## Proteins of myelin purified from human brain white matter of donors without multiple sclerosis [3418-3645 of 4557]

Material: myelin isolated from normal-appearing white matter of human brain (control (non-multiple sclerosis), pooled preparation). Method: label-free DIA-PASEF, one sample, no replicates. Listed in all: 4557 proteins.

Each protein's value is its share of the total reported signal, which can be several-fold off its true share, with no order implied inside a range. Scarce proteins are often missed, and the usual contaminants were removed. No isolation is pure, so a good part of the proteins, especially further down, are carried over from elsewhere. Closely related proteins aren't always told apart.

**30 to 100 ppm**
gene name	name	known location
ABHD4	(Lyso)-N-acylphosphatidylethanolamine lipase	
ADAM15	Disintegrin and metalloproteinase domain-containing protein 15	endomembrane system and cell junction
ADCY5	Adenylate cyclase type 5	cell membrane and cell projection
ADCY9	Adenylate cyclase type 9	cell membrane
ADSS1	Adenylosuccinate synthetase isozyme 1	cytoplasm
AKT2	RAC-beta serine/threonine-protein kinase	cytoplasm and nucleus
ALG5	Dolichyl-phosphate beta-glucosyltransferase	endoplasmic reticulum
ANKRD28	Serine/threonine-protein phosphatase 6 regulatory ankyrin repeat subunit A	nucleus and nucleoplasm
ANKRD29	Ankyrin repeat domain-containing protein 29	
ANO6	Anoctamin-6	cell membrane
APC2	Adenomatous polyposis coli protein 2	cytoplasm and cytoskeleton
ARFIP2	Arfaptin-2	Golgi
ARL5A	ADP-ribosylation factor-like protein 5A	
ASB1	Ankyrin repeat and SOCS box protein 1	cytoplasm
BCAN	Brevican core protein	secreted and extracellular space
BNIP1	Vesicle transport protein SEC20	endoplasmic reticulum and mitochondrion
CA4	Carbonic anhydrase 4	cell membrane
CCP110	Centriolar coiled-coil protein of 110 kDa	cytoplasm and cytoskeleton
CDR2L	Cerebellar degeneration-related protein 2-like	
CLTA	Clathrin light chain A	cytoplasmic vesicle membrane and membrane
CLTB	Clathrin light chain B	cytoplasmic vesicle membrane and membrane
CPS1	Carbamoyl-phosphate synthase [ammonia], mitochondrial	mitochondrion and nucleus
CZIB	CXXC motif containing zinc binding protein	
DENND4B	DENN domain-containing protein 4B	Golgi
DIABLO	Diablo IAP-binding mitochondrial protein	mitochondrion and cytoplasm
ELAPOR2	Endosome/lysosome-associated apoptosis and autophagy regulator family member 2	cell membrane
EXD2	Exonuclease 3'-5' domain-containing protein 2	mitochondrion and nucleus
FBXL20	F-box/LRR-repeat protein 20	cytoplasm
FCHSD2	F-BAR and double SH3 domains protein 2	cytoplasm and cell junction
FEZ2	Fasciculation and elongation protein zeta-2	
FUNDC2	FUN14 domain-containing protein 2	mitochondrion and nucleus
GATM	Glycine amidinotransferase, mitochondrial	mitochondrion and cytoplasm
GJB1	Gap junction beta-1 protein	cell membrane and cell junction
GPSM2	G-protein-signaling modulator 2	cytoplasm and cell cortex
GUSB	Beta-glucuronidase	lysosome
HIKESHI	Protein Hikeshi	cytoplasm and cytosol
HMGN2	Non-histone chromosomal protein HMG-17	nucleus and cytoplasm
HPCA	Neuron-specific calcium-binding protein hippocalcin	cytoplasm and cytosol
IFT27	Intraflagellar transport protein 27 homolog	cell projection and cilium
ILF3	Interleukin enhancer-binding factor 3	nucleus and nucleolus
INPP5F	Phosphatidylinositide phosphatase SAC2	membrane and clathrin-coated pit
INPPL1	Phosphatidylinositol 3,4,5-trisphosphate 5-phosphatase 2	cytoplasm and cytosol
IQSEC2	IQ motif and SEC7 domain-containing protein 2	cytoplasm
ITGB8	Integrin beta-8	cell membrane
ITIH2	Inter-alpha-trypsin inhibitor heavy chain H2	secreted
ITPKB	Inositol-trisphosphate 3-kinase B	cytoplasm and cytoskeleton
ITPR3	Inositol 1,4,5-trisphosphate-gated calcium channel ITPR3	endoplasmic reticulum and cytoplasmic vesicle
KIAA1755	Uncharacterized protein KIAA1755	
KIF1B	Kinesin-like protein KIF1B	cytoplasm and cytoskeleton
LHPP	Phospholysine phosphohistidine inorganic pyrophosphate phosphatase	cytoplasm and nucleus
LPCAT1	Lysophosphatidylcholine acyltransferase 1	endoplasmic reticulum and Golgi
LYPLA1	Acyl-protein thioesterase 1	cytoplasm and cell membrane
LYRM7	Complex III assembly factor LYRM7	mitochondrion
MARS2	Methionine--tRNA ligase, mitochondrial	mitochondrion
MAST1	Microtubule-associated serine/threonine-protein kinase 1	cell membrane and cytoplasm
MEGF9	Multiple epidermal growth factor-like domains protein 9	membrane
MIB1	E3 ubiquitin-protein ligase MIB1	cytoplasm and cytoskeleton
MICAL1	[F-actin]-monooxygenase MICAL1	cytoplasm and cytoskeleton
MICALL1	MICAL-like protein 1	recycling endosome membrane and late endosome membrane
MRPL19	Large ribosomal subunit protein bL19m	mitochondrion
MTCL2	Microtubule cross-linking factor 2	cytoplasm and cytoskeleton
NCL	Nucleolin	nucleus and nucleolus
NUDT12	NAD-capped RNA hydrolase NUDT12	cytoplasm and peroxisome
OGA	Protein O-GlcNAcase	nucleus and cytoplasm
PANK2	Pantothenate kinase 2, mitochondrial	mitochondrion and nucleus
PCLO	Protein piccolo	presynaptic active zone
PFAS	Phosphoribosylformylglycinamidine synthase	cytoplasm
PLXNB3	Plexin-B3	cell membrane
POFUT1	GDP-fucose protein O-fucosyltransferase 1	endoplasmic reticulum
PPFIBP2	Liprin-beta-2	
PRKDC	DNA-dependent protein kinase catalytic subunit	nucleus and nucleolus
PTBP1	Polypyrimidine tract-binding protein 1	nucleus
PURB	Transcriptional regulator protein Pur-beta	nucleus
PUS1	Pseudouridylate synthase 1 homolog	mitochondrion and nucleus
PYROXD1	Pyridine nucleotide-disulfide oxidoreductase domain-containing protein 1	nucleus and cytoplasm
RB1CC1	RB1-inducible coiled-coil protein 1	nucleus and cytoplasm
RHOT2	Mitochondrial Rho GTPase 2	mitochondrion
RIT1	GTP-binding protein Rit1	cell membrane
ROCK1	Rho-associated protein kinase 1	cytoplasm and cytoskeleton
RPL19	Large ribosomal subunit protein eL19	cytoplasm
RPS6KC1	Ribosomal protein S6 kinase delta-1	cytoplasm and membrane
RTN4RL2	Reticulon-4 receptor-like 2	cell membrane and membrane raft
SCAI	Protein SCAI	membrane and nucleus
SCN1A	Sodium channel protein type 1 subunit alpha	cell membrane
SEC63	Translocation protein SEC63 homolog	endoplasmic reticulum
SFXN4	Sideroflexin-4	mitochondrion
SHFL	Shiftless antiviral inhibitor of ribosomal frameshifting protein	cytoplasm and nucleus
SIPA1L1	Signal-induced proliferation-associated 1-like protein 1	cytoplasm and cytoskeleton
SLC16A3	Monocarboxylate transporter 4	cell membrane and basolateral cell membrane
SLC22A17	Solute carrier family 22 member 17	cell membrane and vacuole
SLC25A14	Brain mitochondrial carrier protein 1	mitochondrion
SLC2A13	Proton myo-inositol cotransporter	cell membrane
SNRPD2	Small nuclear ribonucleoprotein Sm D2	cytoplasm and cytosol
SPART	Spartin	cytoplasm and midbody
SRP19	Signal recognition particle 19 kDa protein	cytoplasm and nucleus
SRP72	Signal recognition particle subunit SRP72	cytoplasm and endoplasmic reticulum
SRPRA	Signal recognition particle receptor subunit alpha	endoplasmic reticulum
SSR1	Translocon-associated protein subunit alpha	endoplasmic reticulum
STX18	Syntaxin-18	endoplasmic reticulum and Golgi
TESK2	Dual specificity testis-specific protein kinase 2	nucleus
TMEM178A	Transmembrane protein 178A	endoplasmic reticulum
TMEM230	Transmembrane protein 230	membrane and Golgi
TOR1AIP1	Torsin-1A-interacting protein 1	nucleus
TSR2	Pre-rRNA-processing protein TSR2 homolog	
TTC9	Tetratricopeptide repeat protein 9A	
TUBGCP3	Gamma-tubulin complex component 3	cytoplasm and cytoskeleton
UBL5	Ubiquitin-like protein 5	cytoplasm and nucleus
UNC5C	Netrin receptor UNC5C	cell membrane and cell surface
UVRAG	UV radiation resistance-associated gene protein	late endosome and lysosome
VPS37B	Vacuolar protein sorting-associated protein 37B	late endosome membrane
WASHC3	WASH complex subunit 3	early endosome
WDR91	WD repeat-containing protein 91	early endosome membrane and late endosome membrane

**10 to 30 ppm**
gene	name	known location
ADPRS	ADP-ribosylhydrolase ARH3	nucleus and cytoplasm
AGO1	Protein argonaute-1	cytoplasm and p-body
AKTIP	AKT-interacting protein	cytoplasm and cell membrane
ANK1	Ankyrin-1	cytoplasm and cytoskeleton
ANKS1B	Ankyrin repeat and sterile alpha motif domain-containing protein 1B	cytoplasm and nucleus
ANP32A	Acidic leucine-rich nuclear phosphoprotein 32 family member A	nucleus and cytoplasm
APC	Adenomatous polyposis coli protein	cell junction and adherens junction
ARFGEF1	Brefeldin A-inhibited guanine nucleotide-exchange protein 1	cytoplasm and perinuclear region
ARHGEF16	Rho guanine nucleotide exchange factor 16	cytoplasm
ARPC5	Actin-related protein 2/3 complex subunit 5	cytoplasm and cytoskeleton
ARVCF	Splicing regulator ARVCF	cell junction and adherens junction
ASAP3	Arf-GAP with SH3 domain, ANK repeat and PH domain-containing protein 3	cytoplasm
ATG2A	Autophagy-related protein 2 homolog A	preautophagosomal structure membrane and lipid droplet
B4GAT1	Beta-1,4-glucuronyltransferase 1	Golgi
BABAM1	BRISC and BRCA1-A complex member 1	cytoplasm and nucleus
BABAM2	BRISC and BRCA1-A complex member 2	cytoplasm and nucleus
BCAR1	Breast cancer anti-estrogen resistance protein 1	cell junction and focal adhesion
BTBD2	BTB/POZ domain-containing protein 2	cytoplasm
CACNA2D2	Voltage-dependent calcium channel subunit alpha-2/delta-2	membrane
CALCOCO2	Calcium-binding and coiled-coil domain-containing protein 2	cytoplasm and perinuclear region
CBX3	Chromobox protein homolog 3	nucleus
CCDC93	Coiled-coil domain-containing protein 93	early endosome
CNNM2	Metal transporter CNNM2	cell membrane
COL6A3	Collagen alpha-3(VI) chain	secreted and extracellular space
COMMD2	COMM domain-containing protein 2	cytoplasm
CTNNA1	Catenin alpha-1	cytoplasm and cytoskeleton
CYB5A	Cytochrome b5	endoplasmic reticulum and microsome membrane
DCK	Deoxycytidine kinase	nucleus
DPP9	Dipeptidyl peptidase 9	cytoplasm and cytosol
DTX3	Probable E3 ubiquitin-protein ligase DTX3	cytoplasm
EMC2	ER membrane protein complex subunit 2	endoplasmic reticulum
EPB41	Protein 4.1	cytoplasm and cytoskeleton
EPB42	Protein 4.2	cell membrane and cytoplasm
EPG5	Ectopic P granules protein 5 homolog	cytoplasm and perinuclear region
ERH	Enhancer of rudimentary homolog	nucleus
FAM221A	Protein FAM221A	
G3BP2	Ras GTPase-activating protein-binding protein 2	cytoplasm and stress granule
GET1	Guided entry of tail-anchored proteins factor 1	endoplasmic reticulum
GGCX	Vitamin K-dependent gamma-carboxylase	endoplasmic reticulum
GGT5	Glutathione hydrolase 5 proenzyme	membrane
GNPDA2	Glucosamine-6-phosphate deaminase 2	cytoplasm
GRAMD2B	GRAM domain-containing protein 2B	
GRB10	Growth factor receptor-bound protein 10	cytoplasm
GRIA1	Glutamate receptor 1	cell membrane and endoplasmic reticulum
GSDMA	Gasdermin-A	cytoplasm and perinuclear region
GSPT1	Eukaryotic peptide chain release factor GTP-binding subunit ERF3A	
GSPT2	Eukaryotic peptide chain release factor GTP-binding subunit ERF3B	cytoplasm
HECTD1	E3 ubiquitin-protein ligase HECTD1	
HEXA	Beta-hexosaminidase subunit alpha	lysosome
HID1	Protein HID1	cytoplasm and Golgi
HLCS	Biotin--protein ligase	cytoplasm and mitochondrion
HPCAL4	Hippocalcin-like protein 4	
ICA1	Islet cell autoantigen 1	cytoplasm and cytosol
ICOSLG	ICOS ligand	cell membrane
ITGB2	Integrin beta-2	cell membrane and membrane raft
KIF16B	Kinesin-like protein KIF16B	cytoplasm and cytoskeleton
LCLAT1	Lysocardiolipin acyltransferase 1	endoplasmic reticulum
MAP7D1	MAP7 domain-containing protein 1	cytoplasm and cytoskeleton
MIOS	GATOR2 complex protein MIOS	lysosome
MOB1B/MOB1A	MOB kinase activator 1B	cytoplasm and nucleus
MOCS3	Adenylyltransferase and sulfurtransferase MOCS3	cytoplasm and cytosol
MTR	Methionine synthase	cytoplasm
MTX3	Metaxin-3	mitochondrion
MYOF	Myoferlin	cell membrane and nucleus
NAA25	N-alpha-acetyltransferase 25, NatB auxiliary subunit	cytoplasm
NDUFAF2	NADH dehydrogenase [ubiquinone] 1 alpha subcomplex assembly factor 2	mitochondrion
NFKB1	Nuclear factor NF-kappa-B p105 subunit	cytoplasm and nucleus
NTNG1	Netrin-G1	cell membrane
PAIP1	Polyadenylate-binding protein-interacting protein 1	cytoplasm
PALS2	Protein PALS2	membrane
PBDC1	Protein PBDC1	
PCDH1	Protocadherin-1	cell junction and cell membrane
PDE6D	Retinal rod rhodopsin-sensitive cGMP 3',5'-cyclic phosphodiesterase subunit delta	cytoplasm and cytosol
PFDN6	Prefoldin subunit 6	
PKN2	Serine/threonine-protein kinase N2	cytoplasm and nucleus
PLXNA4	Plexin-A4	cell membrane
POGLUT1	Protein O-glucosyltransferase 1	endoplasmic reticulum
PPAT	Amidophosphoribosyltransferase	
PPCS	Phosphopantothenate--cysteine ligase	
PPIL1	Peptidyl-prolyl cis-trans isomerase-like 1	nucleus
PPP1R21	Protein phosphatase 1 regulatory subunit 21	early endosome
PPP2R2D	Serine/threonine-protein phosphatase 2A 55 kDa regulatory subunit B delta isoform	cytoplasm
PRTFDC1	Phosphoribosyltransferase domain-containing protein 1	
PTCD3	Small ribosomal subunit protein mS39	mitochondrion
RBBP9	Serine hydrolase RBBP9	
RBMX	RNA-binding motif protein, X chromosome	nucleus
RFFL	E3 ubiquitin-protein ligase rififylin	cytoplasm and cytosol
RNF213	E3 ubiquitin-protein ligase RNF213	cytoplasm and cytosol
RUNDC3A	RUN domain-containing protein 3A	
SCN1B	Sodium channel regulatory subunit beta-1	cell membrane and perikaryon
SCYL2	SCY1-like protein 2	cytoplasmic vesicle and clathrin-coated vesicle
SEC24C	Protein transport protein Sec24C	cytoplasmic vesicle and copii-coated vesicle membrane
SERPINA1	Alpha-1-antitrypsin	secreted and endoplasmic reticulum
SLC20A2	Sodium-dependent phosphate transporter 2	cell membrane and apical cell membrane
SNAPIN	SNARE-associated protein Snapin	membrane and cytoplasm
SNPH	Syntaphilin	membrane and synapse
SNX14	Sorting nexin-14	lysosome and late endosome membrane
SOS1	Son of sevenless homolog 1	
SPARC	SPARC	secreted and extracellular space
SQSTM1	Sequestosome-1	cytoplasmic vesicle and autophagosome
STRN4	Striatin-4	cytoplasm
SUCO	SUN domain-containing ossification factor	rough endoplasmic reticulum membrane
TAOK2	Serine/threonine-protein kinase TAO2	cytoplasmic vesicle membrane and cytoplasm
TBC1D24	TBC1 domain family member 24	cell membrane and cytoplasm
TMEM128	Transmembrane protein 128	membrane
TRIM16	Tripartite motif-containing protein 16	cytoplasm
TULP3	Tubby-related protein 3	nucleus and cell membrane
TXNDC9	Thioredoxin domain-containing protein 9	cytoplasm and nucleus
UBAC1	Ubiquitin-associated domain-containing protein 1	cytoplasm
UFC1	Ubiquitin-fold modifier-conjugating enzyme 1	
USP15	Ubiquitin carboxyl-terminal hydrolase 15	cytoplasm and nucleus
USP19	Ubiquitin carboxyl-terminal hydrolase 19	endoplasmic reticulum
USP4	Ubiquitin carboxyl-terminal hydrolase 4	cytoplasm and nucleus
VTI1B	Vesicle transport through interaction with t-SNAREs homolog 1B	early endosome membrane and late endosome membrane
WWP2	NEDD4-like E3 ubiquitin-protein ligase WWP2	nucleus
ZC3HAV1	Zinc finger CCCH-type antiviral protein 1	cytoplasm and nucleus